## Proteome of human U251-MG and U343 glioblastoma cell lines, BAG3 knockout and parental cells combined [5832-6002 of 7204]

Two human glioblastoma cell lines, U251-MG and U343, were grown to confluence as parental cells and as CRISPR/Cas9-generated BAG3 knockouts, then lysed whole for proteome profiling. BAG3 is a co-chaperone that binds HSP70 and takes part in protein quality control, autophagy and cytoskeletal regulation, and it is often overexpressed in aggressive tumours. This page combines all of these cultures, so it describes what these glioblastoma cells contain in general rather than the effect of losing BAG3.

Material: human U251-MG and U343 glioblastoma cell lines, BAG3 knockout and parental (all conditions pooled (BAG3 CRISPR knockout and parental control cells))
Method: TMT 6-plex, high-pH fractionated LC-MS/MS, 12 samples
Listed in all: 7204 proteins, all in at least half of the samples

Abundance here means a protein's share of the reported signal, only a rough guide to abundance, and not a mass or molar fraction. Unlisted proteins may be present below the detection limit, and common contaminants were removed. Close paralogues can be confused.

| rank | gene | accession | description | abundance (ppm) |
| --- | --- | --- | --- | --- |
| 5832 | MANEAL | Q5VSG8 | Glycoprotein endo-alpha-1,2-mannosidase-like protein | 12 |
| 5833 | DDX60 | Q8IY21 | Probable ATP-dependent RNA helicase DDX60 | 12 |
| 5834 | TMEM106B | Q9NUM4 | Transmembrane protein 106B | 12 |
| 5835 | AK5 | Q9Y6K8 | Adenylate kinase isoenzyme 5 | 12 |
| 5836 | ARL15 | Q9NXU5 | ADP-ribosylation factor-like protein 15 | 12 |
| 5837 | CAMK4 | Q16566 | Calcium/calmodulin-dependent protein kinase type IV | 12 |
| 5838 | RPS6KB2 | Q9UBS0 | Ribosomal protein S6 kinase beta-2 | 12 |
| 5839 | FAM98C | Q17RN3 | Protein FAM98C | 12 |
| 5840 | CMC4 | P56277 | Cx9C motif-containing protein 4 | 12 |
| 5841 | CAMLG | P49069 | Guided entry of tail-anchored proteins factor CAMLG | 12 |
| 5842 | CRB2 | Q5IJ48 | Protein crumbs homolog 2 | 12 |
| 5843 | JUNB | P17275 | Transcription factor JunB | 12 |
| 5844 | TK2 | O00142 | Thymidine kinase 2, mitochondrial | 12 |
| 5845 | DGKQ | P52824 | Diacylglycerol kinase theta | 12 |
| 5846 | POU3F2 | P20265 | POU domain, class 3, transcription factor 2 | 12 |
| 5847 | ARG2 | P78540 | Arginase-2, mitochondrial | 12 |
| 5848 | NRCAM | Q92823 | Neuronal cell adhesion molecule | 12 |
| 5849 | TAF12 | Q16514 | Transcription initiation factor TFIID subunit 12 | 12 |
| 5850 | EIF1 | P41567 | Eukaryotic translation initiation factor 1 | 12 |
| 5851 | TDP1 | Q9NUW8 | Tyrosyl-DNA phosphodiesterase 1 | 12 |
| 5852 | TPRG1L | Q5T0D9 | Tumor protein p63-regulated gene 1-like protein | 12 |
| 5853 | GGT5 | P36269 | Glutathione hydrolase 5 proenzyme | 12 |
| 5854 | DSTYK | Q6XUX3 | Dual serine/threonine and tyrosine protein kinase | 12 |
| 5855 | ATP2B3 | Q16720 | Plasma membrane calcium-transporting ATPase 3 | 12 |
| 5856 | CERS6 | Q6ZMG9 | Ceramide synthase 6 | 12 |
| 5857 | GKAP1 | Q5VSY0 | G kinase-anchoring protein 1 | 12 |
| 5858 | H1-1 | Q02539 | Histone H1.1 | 12 |
| 5859 | ALKBH2 | Q6NS38 | DNA oxidative demethylase ALKBH2 | 12 |
| 5860 | AJUBA | Q96IF1 | LIM domain-containing protein ajuba | 12 |
| 5861 | LMF2 | Q9BU23 | Lipase maturation factor 2 | 12 |
| 5862 | KIAA0513 | O60268 | Uncharacterized protein KIAA0513 | 12 |
| 5863 | FAM210A | Q96ND0 | Protein FAM210A | 12 |
| 5864 | UBAC2 | Q8NBM4 | Ubiquitin-associated domain-containing protein 2 | 12 |
| 5865 | COQ6 | Q9Y2Z9 | Ubiquinone biosynthesis monooxygenase COQ6, mitochondrial | 12 |
| 5866 | ANXA3 | P12429 | Annexin A3 | 12 |
| 5867 | FEM1C | Q96JP0 | Protein fem-1 homolog C | 11 |
| 5868 | BCL7B | Q9BQE9 | B-cell CLL/lymphoma 7 protein family member B | 11 |
| 5869 | MYADM | Q96S97 | Myeloid-associated differentiation marker | 11 |
| 5870 | LAMTOR4 | Q0VGL1 | Ragulator complex protein LAMTOR4 | 11 |
| 5871 | NCOA4 | Q13772 | Nuclear receptor coactivator 4 | 11 |
| 5872 | DNAAF2 | Q9NVR5 | Protein kintoun | 11 |
| 5873 | KRAS | P01116 | GTPase KRas | 11 |
| 5874 | MEX3D | Q86XN8 | RNA-binding protein MEX3D | 11 |
| 5875 | DNAJC17 | Q9NVM6 | DnaJ homolog subfamily C member 17 | 11 |
| 5876 | C14orf119 | Q9NWQ9 | Uncharacterized protein C14orf119 | 11 |
| 5877 | KLHDC10 | Q6PID8 | Kelch domain-containing protein 10 | 11 |
| 5878 | CDC42EP4 | Q9H3Q1 | Cdc42 effector protein 4 | 11 |
| 5879 | CEP350 | Q5VT06 | Centrosome-associated protein 350 | 11 |
| 5880 | PANK2 | Q9BZ23 | Pantothenate kinase 2, mitochondrial | 11 |
| 5881 | TMEM38B | Q9NVV0 | Trimeric intracellular cation channel type B | 11 |
| 5882 | WBP4 | O75554 | WW domain-binding protein 4 | 11 |
| 5883 | PRR11 | Q96HE9 | Proline-rich protein 11 | 11 |
| 5884 | BCL2L12 | Q9HB09 | Bcl-2-like protein 12 | 11 |
| 5885 | SAT2 | Q96F10 | Thialysine N-epsilon-acetyltransferase | 11 |
| 5886 | SLC44A2 | Q8IWA5 | Choline transporter-like protein 2 | 11 |
| 5887 | ROMO1 | P60602 | Reactive oxygen species modulator 1 | 11 |
| 5888 | PRKD1 | Q15139 | Serine/threonine-protein kinase D1 | 11 |
| 5889 | SGCD | Q92629 | Delta-sarcoglycan | 11 |
| 5890 | TSC22D4 | Q9Y3Q8 | TSC22 domain family protein 4 | 11 |
| 5891 | RFX3 | P48380 | Transcription factor RFX3 | 11 |
| 5892 | DCUN1D3 | Q8IWE4 | DCN1-like protein 3 | 11 |
| 5893 | MAP2K7 | O14733 | Dual specificity mitogen-activated protein kinase kinase 7 | 11 |
| 5894 | FHIP1B | Q8N612 | FHF complex subunit HOOK-interacting protein 1B | 11 |
| 5895 | LYRM1 | O43325 | LYR motif-containing protein 1 | 11 |
| 5896 | PPCDC | Q96CD2 | Phosphopantothenoylcysteine decarboxylase | 11 |
| 5897 | ZWINT | O95229 | Outer kinetochore KNL1 complex subunit ZWINT | 11 |
| 5898 | ABHD4 | Q8TB40 | (Lyso)-N-acylphosphatidylethanolamine lipase | 11 |
| 5899 | POT1 | Q9NUX5 | Protection of telomeres protein 1 | 11 |
| 5900 | ZNF536 | O15090 | Zinc finger protein 536 | 11 |
| 5901 | ZNF629 | Q9UEG4 | Zinc finger protein 629 | 11 |
| 5902 | MSANTD4 | Q8NCY6 | Myb/SANT-like DNA-binding domain-containing protein 4 | 11 |
| 5903 | LSM5 | Q9Y4Y9 | U6 snRNA-associated Sm-like protein LSm5 | 11 |
| 5904 | NME4 | O00746 | Nucleoside diphosphate kinase, mitochondrial | 11 |
| 5905 | MCF2L | O15068 | Guanine nucleotide exchange factor DBS | 11 |
| 5906 | TMEM68 | Q96MH6 | DGAT1/2-independent enzyme synthesizing storage lipids | 11 |
| 5907 | POM121C | A8CG34 | Nuclear envelope pore membrane protein POM 121C | 11 |
| 5908 | CCDC117 | Q8IWD4 | Coiled-coil domain-containing protein 117 | 11 |
| 5909 | GPR107 | Q5VW38 | Protein GPR107 | 11 |
| 5910 | SARAF | Q96BY9 | Store-operated calcium entry-associated regulatory factor | 11 |
| 5911 | TLK2 | Q86UE8 | Serine/threonine-protein kinase tousled-like 2 | 11 |
| 5912 | WNT5A/WNT5B | P41221 | Protein Wnt-5a | 11 |
| 5913 | NSMCE4A | Q9NXX6 | Non-structural maintenance of chromosomes element 4 homolog A | 11 |
| 5914 | RPL22L1 | Q6P5R6 | Ribosomal protein eL22-like | 11 |
| 5915 | STXBP5 | Q5T5C0 | Syntaxin-binding protein 5 | 11 |
| 5916 | ATG101 | Q9BSB4 | Autophagy-related protein 101 | 11 |
| 5917 | SCAI | Q8N9R8 | Protein SCAI | 11 |
| 5918 | TECPR2 | O15040 | Tectonin beta-propeller repeat-containing protein 2 | 11 |
| 5919 | BRCA1 | P38398 | Breast cancer type 1 susceptibility protein | 11 |
| 5920 | NEK6 | Q9HC98 | Serine/threonine-protein kinase Nek6 | 11 |
| 5921 | RETREG2 | Q8NC44 | Reticulophagy regulator 2 | 11 |
| 5922 | IMPACT | Q9P2X3 | Protein IMPACT | 11 |
| 5923 | SIL1 | Q9H173 | Nucleotide exchange factor SIL1 | 11 |
| 5924 | TOR4A | Q9NXH8 | Torsin-4A | 11 |
| 5925 | NEK1 | Q96PY6 | Serine/threonine-protein kinase Nek1 | 11 |
| 5926 | ELOVL1 | Q9BW60 | Very long chain fatty acid elongase 1 | 11 |
| 5927 | UBIAD1 | Q9Y5Z9 | UbiA prenyltransferase domain-containing protein 1 | 11 |
| 5928 | PEX16 | Q9Y5Y5 | Peroxisomal membrane protein PEX16 | 11 |
| 5929 | MRPL34 | Q9BQ48 | Large ribosomal subunit protein bL34m | 11 |
| 5930 | IP6K1 | Q92551 | Inositol hexakisphosphate kinase 1 | 11 |
| 5931 | DCAF5 | Q96JK2 | DDB1- and CUL4-associated factor 5 | 11 |
| 5932 | POLQ | O75417 | DNA polymerase theta | 11 |
| 5933 | EP300 | Q09472 | Histone acetyltransferase p300 | 11 |
| 5934 | LHPP | Q9H008 | Phospholysine phosphohistidine inorganic pyrophosphate phosphatase | 11 |
| 5935 | BAZ2A | Q9UIF9 | Bromodomain adjacent to zinc finger domain protein 2A | 11 |
| 5936 | CDKN1A | P38936 | Cyclin-dependent kinase inhibitor 1 | 11 |
| 5937 | ITFG1 | Q8TB96 | T-cell immunomodulatory protein | 11 |
| 5938 | ETNK1 | Q9HBU6 | Ethanolamine kinase 1 | 11 |
| 5939 | HMGN3 | Q15651 | High mobility group nucleosome-binding domain-containing protein 3 | 11 |
| 5940 | FAM193A | P78312 | Protein FAM193A | 11 |
| 5941 | TMEM126B | Q8IUX1 | Complex I assembly factor TMEM126B, mitochondrial | 11 |
| 5942 | ZC4H2 | Q9NQZ6 | Zinc finger C4H2 domain-containing protein | 11 |
| 5943 | PEX26 | Q7Z412 | Peroxisome assembly protein 26 | 11 |
| 5944 | TTC7B | Q86TV6 | Tetratricopeptide repeat protein 7B | 11 |
| 5945 | SLCO3A1 | Q9UIG8 | Solute carrier organic anion transporter family member 3A1 | 11 |
| 5946 | ATG2A | Q2TAZ0 | Autophagy-related protein 2 homolog A | 11 |
| 5947 | ABL1 | P00519 | Tyrosine-protein kinase ABL1 | 11 |
| 5948 | C1GALT1C1 | Q96EU7 | C1GALT1-specific chaperone 1 | 11 |
| 5949 | GAB2 | Q9UQC2 | GRB2-associated-binding protein 2 | 11 |
| 5950 | MARK1 | Q9P0L2 | Serine/threonine-protein kinase MARK1 | 11 |
| 5951 | WEE1 | P30291 | Wee1-like protein kinase | 11 |
| 5952 | ASB1 | Q9Y576 | Ankyrin repeat and SOCS box protein 1 | 11 |
| 5953 | UBE2D3 | P61077 | Ubiquitin-conjugating enzyme E2 D3 | 11 |
| 5954 | AQP1 | P29972 | Aquaporin-1 | 11 |
| 5955 | PCBD2 | Q9H0N5 | Pterin-4-alpha-carbinolamine dehydratase 2 | 11 |
| 5956 | TEFM | Q96QE5 | Transcription elongation factor, mitochondrial | 11 |
| 5957 | ZNRF2 | Q8NHG8 | E3 ubiquitin-protein ligase ZNRF2 | 11 |
| 5958 | PDCD2 | Q16342 | Programmed cell death protein 2 | 11 |
| 5959 | COPRS | Q9NQ92 | Coordinator of PRMT5 and differentiation stimulator | 11 |
| 5960 | STK4 | Q13043 | Serine/threonine-protein kinase 4 | 11 |
| 5961 | MCRIP1 | C9JLW8 | Mapk-regulated corepressor-interacting protein 1 | 11 |
| 5962 | ELF1 | P32519 | ETS-related transcription factor Elf-1 | 11 |
| 5963 | MGAT5 | Q09328 | Alpha-1,6-mannosylglycoprotein 6-beta-N-acetylglucosaminyltransferase A | 11 |
| 5964 | NKAP | Q8N5F7 | NF-kappa-B-activating protein | 11 |
| 5965 | BAP1 | Q92560 | Ubiquitin carboxyl-terminal hydrolase BAP1 | 10 |
| 5966 | SEC61B | P60468 | Protein transport protein Sec61 subunit beta | 10 |
| 5967 | WDCP | Q9H6R7 | WD repeat and coiled-coil-containing protein | 10 |
| 5968 | TAPT1 | Q6NXT6 | Transmembrane anterior posterior transformation protein 1 homolog | 10 |
| 5969 | BRI3BP | Q8WY22 | BRI3-binding protein | 10 |
| 5970 | ZEB1 | P37275 | Zinc finger E-box-binding homeobox 1 | 10 |
| 5971 | KCTD5 | Q9NXV2 | BTB/POZ domain-containing protein KCTD5 | 10 |
| 5972 | BHLHE40/BHLHE41 | O14503 | Class E basic helix-loop-helix protein 40 | 10 |
| 5973 | MTUS1 | Q9ULD2 | Microtubule-associated tumor suppressor 1 | 10 |
| 5974 | SUFU | Q9UMX1 | Suppressor of fused homolog | 10 |
| 5975 | NSUN6 | Q8TEA1 | tRNA (cytosine(72)-C(5))-methyltransferase NSUN6 | 10 |
| 5976 | TRIM9 | Q9C026 | E3 ubiquitin-protein ligase TRIM9 | 10 |
| 5977 | SP110 | Q9HB58 | Sp110 nuclear body protein | 10 |
| 5978 | MUTYH | Q9UIF7 | Adenine DNA glycosylase | 10 |
| 5979 | GPRC5B | Q9NZH0 | G-protein coupled receptor family C group 5 member B | 10 |
| 5980 | VARS2 | Q5ST30 | Valine--tRNA ligase, mitochondrial | 10 |
| 5981 | ATXN7 | O15265 | Ataxin-7 | 10 |
| 5982 | YJU2 | Q9BW85 | Splicing factor YJU2 | 10 |
| 5983 | XPA | P23025 | DNA repair protein complementing XP-A cells | 10 |
| 5984 | CWC25 | Q9NXE8 | Pre-mRNA-splicing factor CWC25 homolog | 10 |
| 5985 | BMI1 | P35226 | Polycomb complex protein BMI-1 | 10 |
| 5986 | TOP3B | O95985 | DNA topoisomerase 3-beta-1 | 10 |
| 5987 | ENDOG | Q14249 | Endonuclease G, mitochondrial | 10 |
| 5988 | MID1IP1 | Q9NPA3 | Mid1-interacting protein 1 | 10 |
| 5989 | NXT2 | Q9NPJ8 | NTF2-related export protein 2 | 10 |
| 5990 | RBKS | Q9H477 | Ribokinase | 10 |
| 5991 | ADCY3 | O60266 | Adenylate cyclase type 3 | 10 |
| 5992 | SCHIP1 | Q9P0W5 | Schwannomin-interacting protein 1 | 10 |
| 5993 | PIGO | Q8TEQ8 | GPI ethanolamine phosphate transferase 3, catalytic subunit | 10 |
| 5994 | ARHGEF28 | Q8N1W1 | Rho guanine nucleotide exchange factor 28 | 10 |
| 5995 | NFYA | P23511 | Nuclear transcription factor Y subunit alpha | 10 |
| 5996 | CREB3L2 | Q70SY1 | Cyclic AMP-responsive element-binding protein 3-like protein 2 | 10 |
| 5997 | CSNK1E | P49674 | Casein kinase I isoform epsilon | 10 |
| 5998 | PDE3A | Q14432 | cGMP-inhibited 3',5'-cyclic phosphodiesterase 3A | 10 |
| 5999 | MPP2 | Q14168 | MAGUK p55 subfamily member 2 | 10 |
| 6000 | IL6ST | P40189 | Interleukin-6 receptor subunit beta | 10 |
| 6001 | BLOC1S5 | Q8TDH9 | Biogenesis of lysosome-related organelles complex 1 subunit 5 | 10 |
| 6002 | MRPL57 | Q9BQC6 | Large ribosomal subunit protein mL63 | 10 |